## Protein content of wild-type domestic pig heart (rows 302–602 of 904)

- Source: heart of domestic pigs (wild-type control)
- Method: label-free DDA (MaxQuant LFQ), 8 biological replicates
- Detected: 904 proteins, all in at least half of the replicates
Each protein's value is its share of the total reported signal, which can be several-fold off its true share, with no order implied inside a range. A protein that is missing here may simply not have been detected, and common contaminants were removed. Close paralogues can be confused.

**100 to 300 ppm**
id,protein_name
ATP1B1,Sodium/potassium-transporting ATPase subunit beta-1
CALR,Calreticulin
CAPZB,F-actin-capping protein subunit beta
CAT,Catalase
CAV1,Caveolin-1
CYB5A,Cytochrome b5
EPHX1,Epoxide hydrolase 1
GLUD1,"Glutamate dehydrogenase 1, mitochondrial"
ITIH4,Inter-alpha-trypsin inhibitor heavy chain H4
LAP3,Cytosol aminopeptidase
MIF,Macrophage migration inhibitory factor
MT-ATP8,ATP synthase F(0) complex subunit 8
MTX2,Metaxin-2
MYL6,Myosin light polypeptide 6
NME2,Nucleoside diphosphate kinase B
NP_001032810.1,cathepsin D precursor
NP_001090924.1,F-actin-capping protein subunit alpha-2
NP_001090937.1,cytochrome c oxidase subunit NDUFA4
NP_001116558.1,basigin precursor
NP_001123450.1,cytochrome b-c1 complex subunit 9
NP_001172107.1,NADH dehydrogenase
NP_001191699.1,O-acetyl-ADP-ribose deacetylase MACROD1
NP_001230149.1,"lon protease homolog, mitochondrial"
NP_001230268.1,lumican precursor
NP_001231061.1,serpin H1 precursor
NP_001231853.1,NADH dehydrogenase
NP_001254623.2,ceruloplasmin precursor
NP_999472.1,"10 kDa heat shock protein, mitochondrial"
NP_999535.1,adiponectin precursor
PPIA,Peptidyl-prolyl cis-trans isomerase A
PPP2R1A,Serine/threonine-protein phosphatase 2A 65 kDa regulatory subunit A alpha isoform
PRKAR1A,cAMP-dependent protein kinase type I-alpha regulatory subunit
Q29550,Liver carboxylesterase
RNH1,Ribonuclease inhibitor
TUBB,Tubulin beta chain
XP_001924218.1,carbonic anhydrase 1
XP_001924714.2,"GTP:AMP phosphotransferase AK3, mitochondrial isoform X1"
XP_001929141.1,"ubiquinone biosynthesis monooxygenase COQ6, mitochondrial"
XP_003121745.2,plasminogen activator inhibitor 2
XP_003121981.4,phosphoglucomutase-like protein 5
XP_003122917.2,"pyruvate dehydrogenase protein X component, mitochondrial"
XP_003124036.3,catenin alpha-1
XP_003125211.1,calmodulin
XP_003125651.1,"hydroxyacid-oxoacid transhydrogenase, mitochondrial"
XP_003126763.1,NADH dehydrogenase
XP_003127335.2,sarcoplasmic reticulum histidine-rich calcium-binding protein
XP_003128180.1,alpha-1B-glycoprotein
XP_003129916.2,heat shock protein beta-2
XP_003134070.2,"28S ribosomal protein S36, mitochondrial"
XP_003355965.1,flavin reductase (NADPH)
XP_003357019.1,vitamin D-binding protein
XP_003357957.2,protein ADP-ribosylarginine hydrolase-like protein 1 isoform X1
XP_003480823.2,NADH dehydrogenase
XP_003480935.1,receptor expression-enhancing protein 5
XP_003481932.1,basal cell adhesion molecule isoform X1
XP_003483187.1,glycerol-3-phosphate dehydrogenase 1-like protein
XP_005656819.2,"acyl carrier protein, mitochondrial isoform X1"
XP_005657046.1,fructose-bisphosphate aldolase C isoform X1
XP_005660263.1,"histidine triad nucleotide-binding protein 2, mitochondrial isoform X2"
XP_005660429.1,alpha-1-acid glycoprotein isoform X2
XP_005666120.1,heat shock protein HSP 90-beta isoform X1
XP_005670994.1,catechol O-methyltransferase isoform X1
XP_005673555.2,"acyl-coenzyme A thioesterase 9, mitochondrial isoform X3"
XP_005674521.2,MICOS complex subunit MIC26
XP_013832923.1,acyl-coenzyme A thioesterase 13 isoform X1
XP_013848215.2,laminin subunit alpha-4
XP_020919682.1,heterogeneous nuclear ribonucleoprotein K isoform X2
XP_020921358.1,talin-1 isoform X5
XP_020921708.1,clathrin heavy chain 1 isoform X3
XP_020922794.1,prohibitin
XP_020923476.1,eukaryotic translation initiation factor 5A-1 isoform X2
XP_020925256.1,glycogenin-1 isoform X2
XP_020930042.1,catenin alpha-3 isoform X3
XP_020930866.1,tensin-1
XP_020934812.1,calnexin isoform X1
XP_020936397.1,filamin-A isoform X10
XP_020938399.1,NADH dehydrogenase
XP_020938403.1,glutathione S-transferase P-like isoform X3
XP_020941477.1,mimecan isoform X1
XP_020946138.1,alanine aminotransferase 1 isoform X4
XP_020947063.1,sorting and assembly machinery component 50 homolog isoform X2
XP_020951864.1,cadherin-2
XP_020954051.1,protein NDRG2 isoform X2
XP_020954198.1,muscular LMNA-interacting protein isoform X22
XP_020954894.1,myosin-6 isoform X2
XP_020955331.1,serpin A3-8
XP_020957416.1,PDZ and LIM domain protein 5 isoform X10

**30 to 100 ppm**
id,description
ACY1,Aminoacylase-1
AHCY,Adenosylhomocysteinase
AKR1A1,Aldo-keto reductase family 1 member A1
ANXA1,Annexin A1
ARL6IP5,PRA1 family protein 3
CAPNS1,Calpain small subunit 1
CAV3,Caveolin-3
CFB,Complement factor B
CFL1,Cofilin-1
DCN,Decorin
EPHX2,Bifunctional epoxide hydrolase 2
ESD,S-formylglutathione hydrolase
FABP4,"Fatty acid-binding protein, adipocyte"
GDI2,Rab GDP dissociation inhibitor beta
GPX1,Glutathione peroxidase 1
HMGB1,High mobility group protein B1
ITGB1,Integrin beta-1
ITIH1,Inter-alpha-trypsin inhibitor heavy chain H1
ITIH2,Inter-alpha-trypsin inhibitor heavy chain H2
Jup,Junction plakoglobin
LDHA,L-lactate dehydrogenase A chain
MICOS13,MICOS complex subunit MIC13
MSN,Moesin
MT-ND2,NADH-ubiquinone oxidoreductase chain 2
MT-ND5,NADH-ubiquinone oxidoreductase chain 5
MYL7,"Myosin regulatory light chain 2, atrial isoform"
NAXE,NAD(P)H-hydrate epimerase
NPG2/NPG1,Protegrin-2
NP_001038019.1,NADH dehydrogenase
NP_001038081.1,nebulin-related-anchoring protein
NP_001090965.1,cystatin-B
NP_001090990.2,membrane-associated progesterone receptor component 2
NP_001093665.1,eukaryotic initiation factor 4A-II
NP_001098778.1,"NAD-dependent protein deacylase sirtuin-5, mitochondrial"
NP_001106914.1,"enoyl-CoA delta isomerase 2, mitochondrial"
NP_001116555.1,"2-oxoisovalerate dehydrogenase subunit alpha, mitochondrial"
NP_001116561.1,complement C4-A precursor
NP_001137594.1,alpha-sarcoglycan precursor
NP_001139226.1,telethonin
NP_001163991.1,T-complex protein 1 subunit beta
NP_001163993.1,T-complex protein 1 subunit eta
NP_001163994.1,"ferrochelatase, mitochondrial"
NP_001165456.1,guanine nucleotide-binding protein G(s) subunit alpha isoform g
NP_001177145.1,"diablo homolog, mitochondrial"
NP_001177146.1,plasminogen receptor (KT)
NP_001182048.1,protein disulfide-isomerase A6 precursor
NP_001182437.1,glycogen
NP_001191212.1,"40S ribosomal protein S4, X isoform"
NP_001229990.1,alpha-actinin-1
NP_001230351.1,ATP-dependent (S)-NAD(P)H-hydrate dehydratase isoform 2
NP_001230356.1,T-complex protein 1 subunit alpha
NP_001230377.1,eukaryotic translation initiation factor 4H isoform 2
NP_001230502.1,protein FAM162A
NP_001230567.1,maleylacetoacetate isomerase
NP_001230581.1,proteasome subunit alpha type-7
NP_001230847.1,cytochrome b5 reductase 1
NP_001230849.1,carbonic anhydrase 4 precursor
NP_001231086.1,peptidyl-prolyl cis-trans isomerase FKBP3
NP_001231187.1,"NADP-dependent malic enzyme, mitochondrial"
NP_001231230.1,importin-5
NP_001231396.1,"succinate-semialdehyde dehydrogenase, mitochondrial"
NP_001231461.1,dehydrogenase/reductase SDR family member 11
NP_001231762.1,alcohol dehydrogenase class-3
NP_001231795.1,60S acidic ribosomal protein P2
NP_001233172.1,"carnitine O-palmitoyltransferase 2, mitochondrial precursor"
NP_001302503.1,glutathione S-transferase kappa 1
NP_998952.1,alpha-1-antichymotrypsin 2 precursor
NP_999539.2,"myosin light chain 1/3, skeletal muscle isoform"
PALMD,Palmdelphin
PGRMC1,Membrane-associated progesterone receptor component 1
PLG,Plasminogen
POPDC1,Popeye domain-containing protein 1
PPP1CB,Serine/threonine-protein phosphatase PP1-beta catalytic subunit
QDPR,Dihydropteridine reductase
RACK1,Small ribosomal subunit protein RACK1
RPL6,Large ribosomal subunit protein eL6
RPLP1,Large ribosomal subunit protein P1
RPS12,Small ribosomal subunit protein eS12
RPS3,Small ribosomal subunit protein uS3
RPSA,Small ribosomal subunit protein uS2
SDHC,"Succinate dehydrogenase cytochrome b560 subunit, mitochondrial"
SERPINA1,Alpha-1-antitrypsin
SMPX,Small muscular protein
SOD1,Superoxide dismutase [Cu-Zn]
TTR,Transthyretin
UGP2,UTP--glucose-1-phosphate uridylyltransferase
VAPB,Vesicle-associated membrane protein-associated protein B
XP_001926000.1,MICOS complex subunit MIC27 isoform X1
XP_001927840.1,carbonic anhydrase 2
XP_001927971.1,prostaglandin E synthase 2
XP_001927992.1,lactoylglutathione lyase
XP_001928111.1,14-3-3 protein eta
XP_001928934.3,C->U-editing enzyme APOBEC-2
XP_001929028.1,"glutaredoxin-related protein 5, mitochondrial"
XP_001929518.1,"peptidyl-prolyl cis-trans isomerase F, mitochondrial isoform X1"
XP_003123233.2,NADH dehydrogenase
XP_003123248.1,mitochondrial import inner membrane translocase subunit TIM44
XP_003125080.1,sepiapterin reductase
XP_003125105.1,poly(rC)-binding protein 1
XP_003125148.1,T-complex protein 1 subunit delta
XP_003126030.2,NADH-cytochrome b5 reductase 3-like
XP_003126085.1,histone H1.0
XP_003126970.2,nuclear transport factor 2
XP_003127458.1,NADH dehydrogenase
XP_003131314.1,beta-2-glycoprotein 1 isoform X1
XP_003131575.2,puromycin-sensitive aminopeptidase
XP_003131621.3,"acyl-CoA synthetase family member 2, mitochondrial isoform X1"
XP_003132594.1,NADH dehydrogenase
XP_003135287.1,mitochondrial import inner membrane translocase subunit Tim8 A
XP_003353842.1,stress-induced-phosphoprotein 1
XP_003353925.2,mitochondrial carrier homolog 2
XP_003354151.1,cAMP-dependent protein kinase catalytic subunit alpha isoform X2
XP_003354827.1,prenylcysteine oxidase 1
XP_003355118.1,mitochondrial pyruvate carrier 2
XP_003358947.2,T-complex protein 1 subunit theta
XP_003359993.1,alpha-1-syntrophin
XP_003481811.2,"acyl-CoA synthetase short-chain family member 3, mitochondrial isoform X1"
XP_003483483.2,"2-methoxy-6-polyprenyl-1,4-benzoquinol methylase, mitochondrial"
XP_005654459.1,elongation factor 1-alpha 1 isoform X1
XP_005655974.2,"persulfide dioxygenase ETHE1, mitochondrial"
XP_005656654.1,integrin-linked protein kinase isoform X2
XP_005656706.1,prolargin
XP_005656840.2,"isoleucine--tRNA ligase, mitochondrial"
XP_005657341.2,carbonyl reductase family member 4 isoform X3
XP_005660855.3,elongation factor 1-gamma
XP_005661707.1,cytochrome b-c1 complex subunit 8
XP_005662075.1,T-complex protein 1 subunit zeta
XP_005662305.1,asporin isoform X1
XP_005662598.1,reticulon-4 isoform X3
XP_005663049.1,regulator of microtubule dynamics protein 1 isoform X2
XP_005664319.2,ubiquitin-conjugating enzyme E2 N
XP_005665216.2,tubulointerstitial nephritis antigen-like isoform X1
XP_005667226.2,mth938 domain-containing protein
XP_005667428.1,transgelin isoform X2
XP_005669292.1,dehydrogenase/reductase SDR family member 7C isoform X2
XP_005671069.2,ankyrin-3
XP_005671204.1,annexin A11 isoform X2
XP_005672588.2,"methylcrotonoyl-CoA carboxylase beta chain, mitochondrial"
XP_005673018.1,14-3-3 protein beta/alpha
XP_013847913.2,ezrin
XP_013850523.2,alpha-aminoadipic semialdehyde dehydrogenase
XP_013851302.1,fumarylacetoacetate hydrolase domain-containing protein 2
XP_013852605.1,selenium-binding protein 1 isoform X4
XP_020920208.1,protein phosphatase 1 regulatory subunit 12B isoform X4
XP_020920488.1,ras suppressor protein 1 isoform X3
XP_020921385.1,LIM domain only protein 7 isoform X37
XP_020921568.1,collagen alpha-2(IV) chain
XP_020921569.1,collagen alpha-1(IV) chain
XP_020921798.1,rho GDP-dissociation inhibitor 1 isoform X2
XP_020922086.1,protein disulfide-isomerase
XP_020922632.1,membrane primary amine oxidase
XP_020922930.1,"dynein light chain 2, cytoplasmic"
XP_020924181.1,transforming protein RhoA isoform X1
XP_020924205.1,guanine nucleotide-binding protein G(i) subunit alpha-2 isoform X1
XP_020925548.1,"methylcrotonoyl-CoA carboxylase subunit alpha, mitochondrial isoform X3"
XP_020925725.1,"dynamin-like 120 kDa protein, mitochondrial isoform X4"
XP_020926442.1,"1,4-alpha-glucan-branching enzyme"
XP_020926660.1,Purkinje cell protein 4 isoform X2
XP_020926910.1,lipoma-preferred partner
XP_020926968.1,mitochondrial import receptor subunit TOM70
XP_020927370.1,protein-cysteine N-palmitoyltransferase HHAT-like protein isoform X3
XP_020928360.1,GTP-binding nuclear protein Ran
XP_020929117.1,BAG family molecular chaperone regulator 3
XP_020929599.1,"serine/threonine-protein phosphatase PGAM5, mitochondrial isoform X1"
XP_020931513.1,NADH dehydrogenase
XP_020932186.1,delta-sarcoglycan isoform X1
XP_020932224.1,T-complex protein 1 subunit epsilon isoform X1
XP_020932909.1,ADP-ribosylation factor 1 isoform X3
XP_020933877.1,laminin subunit alpha-5 isoform X2
XP_020936016.1,ubiquitin-like modifier-activating enzyme 1
XP_020936881.1,14 kDa phosphohistidine phosphatase isoform X8
XP_020937243.1,cytoplasmic dynein 1 heavy chain 1
XP_020937682.1,olfactory receptor 4C13-like
XP_020939374.1,"glutaryl-CoA dehydrogenase, mitochondrial isoform X2"
XP_020939716.1,perilipin-4 isoform X3
XP_020939991.1,heterogeneous nuclear ribonucleoprotein H isoform X8
XP_020940443.1,transforming growth factor-beta-induced protein ig-h3
XP_020940689.1,synaptopodin
XP_020940888.1,protein kinase C and casein kinase substrate in neurons protein 3
XP_020944110.1,monocarboxylate transporter 1 isoform X1
XP_020944406.1,proteasome subunit alpha type-5 isoform X1
XP_020944818.1,copine-3 isoform X4
XP_020945028.1,acyl-protein thioesterase 1
XP_020945146.1,4-trimethylaminobutyraldehyde dehydrogenase isoform X2
XP_020945244.1,transgelin-2
XP_020945693.1,ras-related protein Rap-1A isoform X1
XP_020945963.1,"ubiquinone biosynthesis O-methyltransferase, mitochondrial isoform X2"
XP_020945990.1,kynurenine--oxoglutarate transaminase 3 isoform X4
XP_020946119.1,elongation factor 1-delta isoform X2
XP_020946851.1,poly(rC)-binding protein 2 isoform X35
XP_020946892.1,integrin alpha-7
XP_020947557.1,"elongation factor Ts, mitochondrial"
XP_020948034.1,pregnancy zone protein
XP_020948160.1,cat eye syndrome critical region protein 5
XP_020949000.1,enoyl-
XP_020950699.1,isochorismatase domain-containing protein 2 isoform X1
XP_020951745.1,band 4.1-like protein 3 isoform X1
XP_020952101.1,nexilin isoform X3
XP_020952403.1,peroxiredoxin-1
XP_020952581.1,nuclease-sensitive element-binding protein 1
XP_020953010.1,EH domain-containing protein 4
XP_020954789.1,prostaglandin reductase 3 isoform X1
XP_020955035.1,"spectrin beta chain, erythrocytic"
XP_020955329.1,serpin A3-8
XP_020955494.1,histone H1.5
XP_020955873.1,adenylyl cyclase-associated protein 2
XP_020956013.1,"LETM1 and EF-hand domain-containing protein 1, mitochondrial isoform X2"
XP_020956358.1,synaptopodin-2 isoform X2
XP_020956854.1,OCIA domain-containing protein 1 isoform X1
XP_020957373.1,"inorganic pyrophosphatase 2, mitochondrial isoform X2"
XP_020957784.1,fermitin family homolog 2 isoform X4
XP_020957938.1,platelet glycoprotein 4 isoform X2
XP_020958059.1,calcium-binding mitochondrial carrier protein Aralar2 isoform X5
XP_020958330.1,mitochondrial import inner membrane translocase subunit Tim9